## RPL4 (Ribosomal protein L4), Gallus gallus [A0A8V0Z4U8]

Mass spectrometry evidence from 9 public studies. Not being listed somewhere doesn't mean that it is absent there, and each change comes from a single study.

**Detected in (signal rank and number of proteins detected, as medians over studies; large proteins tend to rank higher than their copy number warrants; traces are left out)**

- midbrain — no. 47 of 5800 (1 study)
- DT40 cells — no. 120 of 5100 (2 studies, 33 to 220)
- liver — no. 210 of 3300 (2 studies, 150 to 260)
- embryonic fibroblasts — no. 200 of 2300 (1 study)
- bursa of Fabricius (Gallus gallus with Reticuloendotheliosis virus) — no. 310 of 5600 (1 study)
- skeletal muscle — no. 150 of 1000 (1 study)
- brain — no. 540 of 6300 (1 study)

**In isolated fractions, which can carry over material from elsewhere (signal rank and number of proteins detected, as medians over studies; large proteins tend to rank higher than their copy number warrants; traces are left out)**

- DT40 cells, chromatin — no. 170 of 4200 (1 study)

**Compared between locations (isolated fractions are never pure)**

- migrasomes (collagen) vs cell body [Gallus gallus embryo cells]: 3.1-fold higher (n=3)